# CELE_Y43F8B.11 – DUF19 domain-containing protein in Caenorhabditis elegans

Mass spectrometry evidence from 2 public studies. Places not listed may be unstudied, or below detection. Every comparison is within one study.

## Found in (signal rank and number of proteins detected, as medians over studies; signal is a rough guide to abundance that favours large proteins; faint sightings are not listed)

• adult worm — #1200 of 1900 (1 study)

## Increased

• adult day 10 vs adult day 1 [single whole adult Caenorhabditis elegans worms]: quantified only in Day 10 (n=10)
• adult day 10 vs adult day 5 [single whole adult Caenorhabditis elegans worms]: 2.7-fold (n=10)
• day 5 vs day 1 of adulthood, wild type [whole adult C. elegans worms]: 3.9-fold (n=4)
• day 15 vs day 1 of adulthood, wild type [whole adult C. elegans worms]: 8.5-fold (n=4)

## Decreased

• mobility class C vs mobility class A [single whole aged Caenorhabditis elegans worms]: 2.4-fold (n=10)
• mobility class C vs mobility class B [single whole aged Caenorhabditis elegans worms]: 2.4-fold (n=10)
• daf-2(e1370) vs wild type, both at day 15 of adulthood [whole adult C. elegans worms]: 3.1-fold (n=4)